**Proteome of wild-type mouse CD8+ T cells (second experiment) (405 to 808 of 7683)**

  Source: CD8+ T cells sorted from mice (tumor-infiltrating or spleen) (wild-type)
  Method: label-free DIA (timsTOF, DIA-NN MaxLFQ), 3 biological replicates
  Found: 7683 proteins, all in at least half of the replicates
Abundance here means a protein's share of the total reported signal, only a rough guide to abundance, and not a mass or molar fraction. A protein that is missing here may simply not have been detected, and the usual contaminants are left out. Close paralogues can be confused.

symbol,protein name,amount (ppm),found in
Map4,Microtubule-associated protein 4,470,3/3
Rps15,Small ribosomal subunit protein uS19,470,3/3
Anxa4,Annexin A4,470,3/3
Arl6ip5,PRA1 family protein 3,470,3/3
Psmb4,Proteasome subunit beta type-4,470,3/3
Hadhb,"Trifunctional enzyme subunit beta, mitochondrial",470,3/3
Psme2,Proteasome activator complex subunit 2,470,3/3
Atp6v0c,V-type proton ATPase 16 kDa proteolipid subunit c,470,3/3
Hdac1,Histone deacetylase 1,460,3/3
Ptpn11,Tyrosine-protein phosphatase non-receptor type 11,460,3/3
Asah1,Acid ceramidase,460,3/3
Ldhb,L-lactate dehydrogenase B chain,460,3/3
Ube2l3,Ubiquitin-conjugating enzyme E2 L3,460,3/3
Srsf2,Serine/arginine-rich splicing factor 2,460,3/3
Npl,N-acetylneuraminate lyase,460,3/3
Rpl22,Large ribosomal subunit protein eL22,460,3/3
Rigi,Antiviral innate immune response receptor RIG-I,460,3/3
Ppp2r1a,Serine/threonine-protein phosphatase 2A 65 kDa regulatory subunit A alpha isoform,460,3/3
Ssr1,Translocon-associated protein subunit alpha,460,3/3
Thy1,Thy-1 membrane glycoprotein,460,3/3
Dstn,Destrin,460,3/3
Rhog,Rho-related GTP-binding protein RhoG,450,3/3
Nap1l1,Nucleosome assembly protein 1-like 1,450,3/3
Fcgr2,Low affinity immunoglobulin gamma Fc region receptor II,450,3/3
Elavl1,ELAV-like protein 1,450,3/3
Cnn2,Calponin-2,450,3/3
Gimap4,GTPase IMAP family member 4,450,3/3
Arpc3,Actin-related protein 2/3 complex subunit 3,450,3/3
Pdhb,"Pyruvate dehydrogenase E1 component subunit beta, mitochondrial",450,3/3
Srsf3,Serine/arginine-rich splicing factor 3,450,3/3
Slc25a11,Mitochondrial 2-oxoglutarate/malate carrier protein,450,3/3
Tmed10,Transmembrane emp24 domain-containing protein 10,450,3/3
Sub1,Activated RNA polymerase II transcriptional coactivator p15,440,3/3
Hprt1,Hypoxanthine-guanine phosphoribosyltransferase,440,3/3
Tufm,"Elongation factor Tu, mitochondrial",440,3/3
Copa,Coatomer subunit alpha,440,3/3
Akr1e2,"1,5-anhydro-D-fructose reductase",440,3/3
Abca9,ATP-binding cassette sub-family A member 9,440,3/3
Ube2n,Ubiquitin-conjugating enzyme E2 N,440,3/3
Dhx9,ATP-dependent RNA helicase A,440,3/3
Cacybp,Calcyclin-binding protein,440,3/3
Hnrnpll,Heterogeneous nuclear ribonucleoprotein L-like,440,3/3
Psmb1,Proteasome subunit beta type-1,440,3/3
Ddx3x,ATP-dependent RNA helicase DDX3X,440,3/3
Rpl39,Large ribosomal subunit protein eL39,440,3/3
Vps26a,Vacuolar protein sorting-associated protein 26A,430,3/3
Snrpd1,Small nuclear ribonucleoprotein Sm D1,430,3/3
Nup93,Nuclear pore complex protein Nup93,430,3/3
Scp2,Sterol carrier protein 2,430,3/3
Hm13,Signal peptide peptidase,430,3/3
Gpx1,Glutathione peroxidase 1,430,3/3
Txndc5,Thioredoxin domain-containing protein 5,430,3/3
Hibadh,"3-hydroxyisobutyrate dehydrogenase, mitochondrial",430,3/3
Gys1,"Glycogen [starch] synthase, muscle",430,3/3
Rps5,Small ribosomal subunit protein uS7,430,3/3
Rps23,Small ribosomal subunit protein uS12,430,3/3
Cct6a,T-complex protein 1 subunit zeta,430,3/3
Tubb2a,Tubulin beta-2A chain,430,3/3
Prkcsh,Glucosidase 2 subunit beta,430,3/3
Dbnl,Drebrin-like protein,430,3/3
Cnot8,CCR4-NOT transcription complex subunit 8,430,3/3
Prpf19,Pre-mRNA-processing factor 19,420,3/3
Hint1,Adenosine 5'-monophosphoramidase HINT1,420,3/3
Lyn,Tyrosine-protein kinase Lyn,420,3/3
Uqcrc1,"Cytochrome b-c1 complex subunit 1, mitochondrial",420,3/3
Dnaja2,DnaJ homolog subfamily A member 2,420,3/3
Dars1,"Aspartate--tRNA ligase, cytoplasmic",420,3/3
Hp1bp3,Heterochromatin protein 1-binding protein 3,420,3/3
Ddx17,Probable ATP-dependent RNA helicase DDX17,420,3/3
Ddx39b,Spliceosome RNA helicase Ddx39b,420,3/3
Chtop,Chromatin target of PRMT1 protein,420,3/3
Samhd1,Deoxynucleoside triphosphate triphosphohydrolase SAMHD1,420,3/3
Mdn1,Midasin,420,3/3
Rbmxl1,"RNA binding motif protein, X-linked-like-1",420,3/3
Itgb2,Integrin beta-2,420,3/3
Atp6v1b2,"V-type proton ATPase subunit B, brain isoform",410,3/3
Sar1b,Small COPII coat GTPase SAR1B,410,3/3
S100a6,Protein S100-A6,410,3/3
Fasn,Fatty acid synthase,410,3/3
Tmx3,Protein disulfide-isomerase TMX3,410,3/3
Hnrnph2,Heterogeneous nuclear ribonucleoprotein H2,410,3/3
Sri,Sorcin,410,3/3
Hsd17b12,Very-long-chain 3-oxoacyl-CoA reductase,410,3/3
Septin11,Septin-11,410,3/3
Ssr4,Translocon-associated protein subunit delta,410,3/3
Naga,Alpha-N-acetylgalactosaminidase,410,3/3
Srm,Spermidine synthase,410,3/3
Ybx3,Y-box-binding protein 3,410,3/3
Myadm,Myeloid-associated differentiation marker,410,3/3
Aqp1,Aquaporin-1,410,3/3
Ptpn6,Tyrosine-protein phosphatase non-receptor type 6,400,3/3
Ogdh,2-oxoglutarate dehydrogenase complex component E1,400,3/3
Ctsc,Dipeptidyl peptidase 1,400,3/3
Mndal,Myeloid cell nuclear differentiation antigen-like protein,400,3/3
Khsrp,Far upstream element-binding protein 2,400,3/3
Ppt1,Palmitoyl-protein thioesterase 1,400,3/3
Psmb3,Proteasome subunit beta type-3,400,3/3
Ap2a2,AP-2 complex subunit alpha-2,400,3/3
Acp1,Low molecular weight phosphotyrosine protein phosphatase,400,3/3
Ostf1,Osteoclast-stimulating factor 1,400,3/3
Fh,"Fumarate hydratase, mitochondrial",400,3/3
Vwa5a,von Willebrand factor A domain-containing protein 5A,400,3/3
Atp1b3,Sodium/potassium-transporting ATPase subunit beta-3,400,3/3
Rab2a,Ras-related protein Rab-2A,400,3/3
Eif6,Eukaryotic translation initiation factor 6,390,3/3
Itga3,Integrin alpha-3,390,3/3
Mthfd1l,"Monofunctional C1-tetrahydrofolate synthase, mitochondrial",390,3/3
Ptprc,Receptor-type tyrosine-protein phosphatase C,390,3/3
Snrpg,Small nuclear ribonucleoprotein G,390,3/3
Ddx6,Probable ATP-dependent RNA helicase DDX6,390,3/3
Eif3l,Eukaryotic translation initiation factor 3 subunit L,390,3/3
Snd1,Staphylococcal nuclease domain-containing protein 1,390,3/3
Gnb1,Guanine nucleotide-binding protein G(I)/G(S)/G(T) subunit beta-1,390,3/3
Krt18,"Keratin, type I cytoskeletal 18",390,3/3
Nars1,"Asparagine--tRNA ligase, cytoplasmic",390,3/3
Psma5,Proteasome subunit alpha type-5,390,3/3
Acaa2,"3-ketoacyl-CoA thiolase, mitochondrial",390,3/3
Fkbp4,Peptidyl-prolyl cis-trans isomerase FKBP4,390,3/3
Rbm12,RNA-binding protein 12,380,3/3
Tgm2,Protein-glutamine gamma-glutamyltransferase 2,380,3/3
Septin9,Septin-9,380,3/3
Srsf7,Serine/arginine-rich splicing factor 7,380,3/3
Sphk2,Sphingosine kinase 2,380,3/3
Vamp3,Vesicle-associated membrane protein 3,380,3/3
Crip1,Cysteine-rich protein 1,380,3/3
Fn1,Fibronectin,380,3/3
Iars2,"Isoleucine--tRNA ligase, mitochondrial",380,3/3
Coro1c,Coronin-1C,380,3/3
Eif3i,Eukaryotic translation initiation factor 3 subunit I,380,3/3
Usp5,Ubiquitin carboxyl-terminal hydrolase 5,380,3/3
Hnrnpul2,Heterogeneous nuclear ribonucleoprotein U-like protein 2,380,3/3
Sarnp,SAP domain-containing ribonucleoprotein,380,3/3
Jpt1,Jupiter microtubule associated homolog 1,380,3/3
Psmd2,26S proteasome non-ATPase regulatory subunit 2,370,3/3
Psma4,Proteasome subunit alpha type-4,370,3/3
Cald1,Caldesmon 1,370,3/3
Ppp1ca,Serine/threonine-protein phosphatase PP1-alpha catalytic subunit,370,3/3
Prdx3,"Thioredoxin-dependent peroxide reductase, mitochondrial",370,3/3
Acot7,Cytosolic acyl coenzyme A thioester hydrolase,370,3/3
S100a9,Protein S100-A9,370,3/3
Itgam,Integrin alpha-M,370,3/3
Snx3,Sorting nexin-3,370,3/3
Matr3,Matrin-3,370,3/3
Fkbp2,Peptidyl-prolyl cis-trans isomerase FKBP2,370,3/3
Ndufa4,Cytochrome c oxidase subunit NDUFA4,370,3/3
Afg2a,ATPase family gene 2 protein homolog A,370,3/3
Rcsd1,CapZ-interacting protein,370,3/3
Sec61b,Protein transport protein Sec61 subunit beta,370,3/3
Acly,ATP-citrate synthase,370,3/3
Farsb,Phenylalanine--tRNA ligase beta subunit,360,3/3
Msr1,Macrophage scavenger receptor types I and II,360,3/3
Rnpep,Aminopeptidase B,360,3/3
Stk26,Serine/threonine-protein kinase 26,360,3/3
Lasp1,LIM and SH3 domain protein 1,360,3/3
Marcks,Myristoylated alanine-rich C-kinase substrate,360,3/3
Vcl,Vinculin,360,3/3
Psma7,Proteasome subunit alpha type-7,360,3/3
Vps35,Vacuolar protein sorting-associated protein 35,360,3/3
Eno3,Beta-enolase,360,3/3
Hadha,"Trifunctional enzyme subunit alpha, mitochondrial",360,3/3
Twf1,Twinfilin-1,360,3/3
Eif3m,Eukaryotic translation initiation factor 3 subunit M,360,3/3
Vapa,Vesicle-associated membrane protein-associated protein A,360,3/3
Rab14,Ras-related protein Rab-14,360,3/3
Lta4h,Leukotriene A-4 hydrolase,360,3/3
Uqcrfs1,"Cytochrome b-c1 complex subunit Rieske, mitochondrial",350,3/3
Aars1,"Alanine--tRNA ligase, cytoplasmic",350,3/3
Dlst,"Dihydrolipoyllysine-residue succinyltransferase component of 2-oxoglutarate dehydrogenase complex, mitochondrial",350,3/3
Alyref,THO complex subunit 4,350,3/3
Nop58,Nucleolar protein 58,350,3/3
G6pdx,Glucose-6-phosphate 1-dehydrogenase X,350,3/3
Bcap31,B-cell receptor-associated protein 31,350,3/3
Itgb1,Integrin beta-1,350,3/3
Nemf,Ribosome quality control complex subunit NEMF,350,3/3
Abl1,Tyrosine-protein kinase ABL1,350,3/3
Arhgap1,Rho GTPase-activating protein 1,350,3/3
Psme1,Proteasome activator complex subunit 1,350,3/3
Fubp1,Far upstream element-binding protein 1,350,3/3
Csrp1,Cysteine and glycine-rich protein 1,350,3/3
Hmga2,High mobility group protein HMGI-C,350,3/3
Acat1,"Acetyl-CoA acetyltransferase, mitochondrial",350,3/3
Vars1,Valine--tRNA ligase,350,3/3
Mif,Macrophage migration inhibitory factor,350,3/3
Sf3b1,Splicing factor 3B subunit 1,350,3/3
Ap1b1,AP-1 complex subunit beta-1,350,3/3
Eif4g1,Eukaryotic translation initiation factor 4 gamma 1,350,3/3
Dop1b,Protein DOP1B,350,3/3
Api5,Apoptosis inhibitor 5,350,3/3
Ppp3ca,Protein phosphatase 3 catalytic subunit alpha,340,3/3
Picalm,Phosphatidylinositol-binding clathrin assembly protein,340,3/3
Cstb,Cystatin-B,340,3/3
Pafah1b1,Platelet-activating factor acetylhydrolase IB subunit beta,340,3/3
Kif3a,Kinesin-like protein KIF3A,340,3/3
Got1,"Aspartate aminotransferase, cytoplasmic",340,3/3
Ehd4,EH domain-containing protein 4,340,3/3
Psmd3,26S proteasome non-ATPase regulatory subunit 3,340,3/3
Atp5mg,"ATP synthase F(0) complex subunit g, mitochondrial",340,3/3
Oxct1,"Succinyl-CoA:3-ketoacid coenzyme A transferase 1, mitochondrial",340,3/3
Nme4,"Nucleoside diphosphate kinase, mitochondrial",340,3/3
G3bp1,Ras GTPase-activating protein-binding protein 1,340,3/3
Ruvbl1,RuvB-like 1,340,3/3
Cyfip1,Cytoplasmic FMR1-interacting protein 1,340,3/3
Stx7,Syntaxin-7,340,3/3
Ap2b1,AP-2 complex subunit beta,340,3/3
Myof,Myoferlin,340,3/3
Dpysl3,Dihydropyrimidinase-related protein 3,340,3/3
C1qb,Complement C1q subcomponent subunit B,340,3/3
Dync1i2,Cytoplasmic dynein 1 intermediate chain 2,340,3/3
Dync1h1,Cytoplasmic dynein 1 heavy chain 1,340,3/3
Cox4i1,"Cytochrome c oxidase subunit 4 isoform 1, mitochondrial",340,3/3
Rer1,Protein RER1,340,3/3
Mcm7,DNA replication licensing factor MCM7,340,3/3
Alox5ap,Arachidonate 5-lipoxygenase-activating protein,340,2/3
Gda,Guanine deaminase,340,3/3
Vps29,Vacuolar protein sorting-associated protein 29,340,3/3
Hdgf,Hepatoma-derived growth factor,340,3/3
Paics,Bifunctional phosphoribosylaminoimidazole carboxylase/phosphoribosylaminoimidazole succinocarboxamide synthetase,330,3/3
Ssrp1,FACT complex subunit SSRP1,330,3/3
Ubr3,E3 ubiquitin-protein ligase UBR3,330,3/3
Pfkp,"ATP-dependent 6-phosphofructokinase, platelet type",330,3/3
Ubap2l,Ubiquitin-associated protein 2-like,330,3/3
Arf6,ADP-ribosylation factor 6,330,3/3
Nme1,Nucleoside diphosphate kinase A,330,3/3
Snrpf,Small nuclear ribonucleoprotein F,330,3/3
Apex1,DNA repair nuclease/redox regulator APEX1,330,3/3
U2af1,Splicing factor U2AF 35 kDa subunit,330,3/3
Dazap1,DAZ-associated protein 1,330,3/3
Gusb,Beta-glucuronidase,330,3/3
Ddx21,Nucleolar RNA helicase 2,330,3/3
Uap1,UDP-N-acetylhexosamine pyrophosphorylase,330,3/3
C1qbp,"Complement component 1 Q subcomponent-binding protein, mitochondrial",330,3/3
Suclg1,"Succinate--CoA ligase [ADP/GDP-forming] subunit alpha, mitochondrial",330,3/3
Septin7,Septin-7,330,3/3
Bub3,Mitotic checkpoint protein BUB3,330,3/3
U2af2,Splicing factor U2AF 65 kDa subunit,330,3/3
Ola1,Obg-like ATPase 1,330,3/3
Dnm2,Dynamin-2,330,3/3
Aprt,Adenine phosphoribosyltransferase,320,3/3
C1qc,Complement C1q subcomponent subunit C,320,3/3
Rab6a,Ras-related protein Rab-6A,320,3/3
Anxa7,Annexin A7,320,3/3
Ptrh2,"Peptidyl-tRNA hydrolase 2, mitochondrial",320,3/3
Akr1b8,Aldose reductase-related protein 2,320,3/3
Etf1,Eukaryotic peptide chain release factor subunit 1,320,3/3
Cd44,CD44 antigen,320,3/3
Ppid,Peptidyl-prolyl cis-trans isomerase D,320,3/3
Prpf8,Pre-mRNA-processing-splicing factor 8,320,3/3
Psmc2,26S proteasome regulatory subunit 7,320,3/3
Rpl34,Large ribosomal subunit protein eL34,320,3/3
Snu13,NHP2-like protein 1,320,3/3
Sec22b,Vesicle-trafficking protein SEC22b,320,3/3
Kdm3a,Lysine-specific demethylase 3A,320,3/3
Immt,MICOS complex subunit Mic60,320,3/3
Sec11a,Signal peptidase complex catalytic subunit SEC11A,320,3/3
Hyou1,Hypoxia up-regulated protein 1,320,3/3
Tnks1bp1,182 kDa tankyrase-1-binding protein,320,3/3
Exosc3,Exosome complex component RRP40,320,3/3
Coro1b,Coronin-1B,320,3/3
Snrnp40,U5 small nuclear ribonucleoprotein 40 kDa protein,320,3/3
Cast,Calpastatin,320,3/3
Dek,Protein DEK,320,3/3
Mlec,Malectin,320,3/3
Atp5pb,"ATP synthase peripheral stalk subunit b, mitochondrial",320,3/3
Flnc,Filamin-C,320,3/3
H2ac4/H2ac6/H2ac7/…,Histone H2A type 1-B,320,3/3
Lsm2,U6 snRNA-associated Sm-like protein LSm2,320,3/3
Sdhb,"Succinate dehydrogenase [ubiquinone] iron-sulfur subunit, mitochondrial",310,3/3
Tlr3,Toll-like receptor 3,310,3/3
Mtarc2,Mitochondrial amidoxime reducing component 2,310,3/3
Ndufa8,NADH dehydrogenase [ubiquinone] 1 alpha subcomplex subunit 8,310,3/3
Septin2,Septin-2,310,3/3
Clic4,Chloride intracellular channel protein 4,310,3/3
Lyz2,Lysozyme C-2,310,3/3
Nudc,Nuclear migration protein nudC,310,3/3
Rcc2,Protein RCC2,310,3/3
Nup88,Nuclear pore complex protein Nup88,310,3/3
Ssr3,Translocon-associated protein subunit gamma,310,3/3
Stom,Stomatin,310,3/3
Uggt1,UDP-glucose:glycoprotein glucosyltransferase 1,310,3/3
Vasp,Vasodilator-stimulated phosphoprotein,310,3/3
Dhx15,ATP-dependent RNA helicase DHX15,310,3/3
Pcna,Proliferating cell nuclear antigen,310,3/3
Dip2b,Disco-interacting protein 2 homolog B,310,3/3
Nop56,Nucleolar protein 56,310,3/3
Sh3bgrl3,SH3 domain-binding glutamic acid-rich-like protein 3,310,3/3
Smarcc1,SWI/SNF complex subunit SMARCC1,310,3/3
Kpna4,Importin subunit alpha-3,310,3/3
Psmc1,26S proteasome regulatory subunit 4,310,3/3
Prmt1,Protein arginine N-methyltransferase 1,300,3/3
Cse1l,Exportin-2,300,3/3
Prep,Prolyl endopeptidase,300,3/3
Ssbp1,"Single-stranded DNA-binding protein, mitochondrial",300,3/3
Dlat,"Dihydrolipoyllysine-residue acetyltransferase component of pyruvate dehydrogenase complex, mitochondrial",300,3/3
Tmem43,Transmembrane protein 43,300,3/3
H2-L,"H-2 class I histocompatibility antigen, L-D alpha chain",300,3/3
Lman2,Vesicular integral-membrane protein VIP36,300,3/3
Cybc1,Cytochrome b-245 chaperone 1,300,3/3
Cand1,Cullin-associated NEDD8-dissociated protein 1,300,3/3
Bin1,Myc box-dependent-interacting protein 1,300,3/3
Rab5a,Ras-related protein Rab-5A,300,3/3
Hspa1b/Hspa1a,Heat shock 70 kDa protein 1B,300,3/3
Cyc1,"Cytochrome c1, heme protein, mitochondrial",300,3/3
Idh3a,"Isocitrate dehydrogenase [NAD] subunit alpha, mitochondrial",300,3/3
Lbr,Delta(14)-sterol reductase LBR,300,3/3
Acadl,"Long-chain specific acyl-CoA dehydrogenase, mitochondrial",300,3/3
Cycs,"Cytochrome c, somatic",300,3/3
Gnai3,Guanine nucleotide-binding protein G(i) subunit alpha-3,300,3/3
Sacm1l,Phosphatidylinositol-3-phosphatase SAC1,300,3/3
Tspo,Translocator protein,300,3/3
Reep5,Receptor expression-enhancing protein 5,300,3/3
Psmd13,26S proteasome non-ATPase regulatory subunit 13,300,3/3
Snx12,Sorting nexin-12,300,3/3
Mob1b/Mob1a,MOB kinase activator 1B,300,3/3
Maoa,Amine oxidase [flavin-containing] A,300,3/3
Acaa1a,"3-ketoacyl-CoA thiolase A, peroxisomal",300,3/3
Siglec1,Sialoadhesin,300,3/3
Ube2i,SUMO-conjugating enzyme UBC9,300,3/3
Tuba1a,Tubulin alpha-1A chain,300,3/3
Arl1,ADP-ribosylation factor-like protein 1,300,3/3
Ezr,Ezrin,300,3/3
Atp5f1d,"ATP synthase F(1) complex subunit delta, mitochondrial",300,3/3
Ilf2,Interleukin enhancer-binding factor 2,300,3/3
M6pr,Cation-dependent mannose-6-phosphate receptor,300,3/3
Rab1b,Ras-related protein Rab-1B,300,3/3
Psmb6,Proteasome subunit beta type-6,300,3/3
Blvrb,Flavin reductase (NADPH),290,3/3
Tra2b,Transformer-2 protein homolog beta,290,3/3
Epb41l2,Band 4.1-like protein 2,290,3/3
Rars1,"Arginine--tRNA ligase, cytoplasmic",290,3/3
Stt3a,Dolichyl-diphosphooligosaccharide--protein glycosyltransferase subunit STT3A,290,3/3
Mapk3,Mitogen-activated protein kinase 3,290,3/3
Rcc1,Regulator of chromosome condensation,290,3/3
Mmaa,"Methylmalonic aciduria type A homolog, mitochondrial",290,3/3
Smarca5,SWI/SNF-related matrix-associated actin-dependent regulator of chromatin subfamily A member 5,290,3/3
Capn2,Calpain-2 catalytic subunit,290,3/3
Arl8b,ADP-ribosylation factor-like protein 8B,290,3/3
Mapre1,Microtubule-associated protein RP/EB family member 1,290,3/3
Utrn,Utrophin,290,3/3
Fcrl2,Fc receptor like 2,290,3/3
Parp14,Protein mono-ADP-ribosyltransferase PARP14,290,3/3
Sec61a1,Protein transport protein Sec61 subunit alpha isoform 1,290,3/3
Atp2a2,Sarcoplasmic/endoplasmic reticulum calcium ATPase 2,290,3/3
Ptbp3,Polypyrimidine tract-binding protein 3,290,3/3
Adrm1,Proteasomal ubiquitin receptor ADRM1,290,3/3
Pdxdc1,Pyridoxal-dependent decarboxylase domain-containing protein 1,290,3/3
Srsf6,Serine/arginine-rich splicing factor 6,290,3/3
Rps26,Small ribosomal subunit protein eS26,290,3/3
Myh10,Myosin-10,290,3/3
Rnh1,Ribonuclease inhibitor,290,3/3
Caprin1,Caprin-1,290,3/3
Eif4a3,Eukaryotic initiation factor 4A-III,290,3/3
Apoe,Apolipoprotein E,290,3/3
Dld,"Dihydrolipoyl dehydrogenase, mitochondrial",280,3/3
Tsn,Translin,280,3/3
Mtatp6,ATP synthase F(0) complex subunit a,280,3/3
Stx4,Syntaxin-4,280,3/3
Tbc1d9,TBC1 domain family member 9,280,3/3
Abhd17b,Alpha/beta hydrolase domain-containing protein 17B,280,3/3
Myef2,Myelin expression factor 2,280,3/3
Pld4,5'-3' exonuclease PLD4,280,3/3
Dnajb11,DnaJ homolog subfamily B member 11,280,3/3
Ssb,Lupus La protein homolog,280,3/3
Actbl2,Beta-actin-like protein 2,280,3/3
Fmnl1,Formin-like protein 1,280,3/3
Gspt1,Eukaryotic peptide chain release factor GTP-binding subunit ERF3A,280,3/3
Gclc,Glutamate--cysteine ligase catalytic subunit,280,3/3
Acsl5,Long-chain-fatty-acid--CoA ligase 5,280,3/3
Rrbp1,Ribosome-binding protein 1,280,3/3
Strap,Serine-threonine kinase receptor-associated protein,280,3/3
Baiap2,BAR/IMD domain-containing adapter protein 2,280,3/3
Chmp4b,Charged multivesicular body protein 4b,280,3/3
P4ha1,Prolyl 4-hydroxylase subunit alpha-1,280,3/3
Ndufv1,"NADH dehydrogenase [ubiquinone] flavoprotein 1, mitochondrial",280,3/3
Ube2d2,Ubiquitin-conjugating enzyme E2 D2,280,3/3
Ptgs1,Prostaglandin G/H synthase 1,280,3/3
Echs1,"Enoyl-CoA hydratase, mitochondrial",280,3/3
Gar1,H/ACA ribonucleoprotein complex subunit 1,280,3/3
Ndufs8,"NADH dehydrogenase [ubiquinone] iron-sulfur protein 8, mitochondrial",280,3/3
Gstm1,Glutathione S-transferase Mu 1,280,3/3
Dcps,m7GpppX diphosphatase,280,3/3
Khdrbs1,"KH domain-containing, RNA-binding, signal transduction-associated protein 1",280,3/3
Sf3a1,Splicing factor 3A subunit 1,280,3/3
Pitpna,Phosphatidylinositol transfer protein alpha isoform,280,3/3
Hk1,Hexokinase-1,280,3/3
Sfxn1,Sideroflexin-1,270,3/3
Acads,"Short-chain specific acyl-CoA dehydrogenase, mitochondrial",270,3/3
Hexb,Beta-hexosaminidase subunit beta,270,3/3
Ilk,Scaffold protein ILK,270,3/3
Grb2,Growth factor receptor-bound protein 2,270,3/3
Ranbp1,Ran-specific GTPase-activating protein,270,3/3
Sars1,"Serine--tRNA ligase, cytoplasmic",270,3/3
Dtna,Dystrobrevin alpha,270,3/3
Psmd12,26S proteasome non-ATPase regulatory subunit 12,270,3/3
Dok2,Docking protein 2,270,3/3
Smg1,Serine/threonine-protein kinase SMG1,270,3/3
Otub1,Ubiquitin thioesterase OTUB1,270,3/3
Atl3,Atlastin-3,270,3/3
Mprip,Myosin phosphatase Rho-interacting protein,270,3/3
Arcn1,Coatomer subunit delta,270,3/3
Dhfr,Dihydrofolate reductase,270,3/3
Psmb2,Proteasome subunit beta type-2,270,3/3
Psma3,Proteasome subunit alpha type-3,270,3/3
Impa1,Inositol monophosphatase 1,270,3/3
Mtap,S-methyl-5'-thioadenosine phosphorylase,270,3/3